**Urease accessory protein UreG (ureG), Staphylococcus aureus [Q2G273]**

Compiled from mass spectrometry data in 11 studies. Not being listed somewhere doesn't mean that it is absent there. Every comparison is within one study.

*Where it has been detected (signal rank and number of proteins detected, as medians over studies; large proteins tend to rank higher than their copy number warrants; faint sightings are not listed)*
cultured cells: rank 580 of 1500 (8 studies, middle half 250 to 930)

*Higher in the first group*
crizotinib (0.5x MIC, 2 h) vs untreated, in S. aureus Newman cultured in TSB: 1.8-fold (n=3)
ciprofloxacin-resistant vs ciprofloxacin-sensitive strain, both in TSB medium, in ciprofloxacin-resistant Staphylococcus aureus (strain NCTC 8325 background) vs ciprofloxacin-sensitive Staphylococcus aureus (strain NCTC 8325 background): 33-fold (n=3)
6 µM L15 (5 h) vs DMSO, in Staphylococcus aureus USA300 Lac (JE2) cells: 1.6-fold (n=4)
6 h vs 3 h of growth, in cells of Staphylococcus aureus USA300 LAC grown in TSB: 2-fold (n=4)
growth in milk vs growth on bovine serum, in Staphylococcus aureus JE2 (MRSA) cultures grown on agar: 1.9-fold (n=5)

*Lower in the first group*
A549 cell infection environment vs TSB medium, in ciprofloxacin-resistant Staphylococcus aureus (strain NCTC 8325 background): 2.3-fold (n=3)
monensin-resistant mutant 1 vs susceptible parent strain, in Staphylococcus aureus USA300 JE2 strains grown in Mueller-Hinton broth: 1.4-fold (n=2)
monensin-resistant mutant 2 vs susceptible parent strain, in Staphylococcus aureus USA300 JE2 strains grown in Mueller-Hinton broth: 4.5-fold (n=2)
monensin-resistant mutant 3 vs susceptible parent strain, in Staphylococcus aureus USA300 JE2 strains grown in Mueller-Hinton broth: 3.5-fold (n=2)
monensin-resistant mutant 4 vs susceptible parent strain, in Staphylococcus aureus USA300 JE2 strains grown in Mueller-Hinton broth: 5.2-fold (n=2)
500 µM 2,2-dipyridyl (6 h) vs untreated, in Staphylococcus aureus USA300 LAC wild-type cells grown in TSB: 3.4-fold (n=3)
6 h vs 3 h of growth, in secreted proteins from Staphylococcus aureus USA300 LAC cultures grown in TSB: 1.9-fold (n=4)
cefazolin (16 µg/mL) vs untreated, in Staphylococcus aureus USA300 JE2 cultures in BHI broth: 2.1-fold (n=3)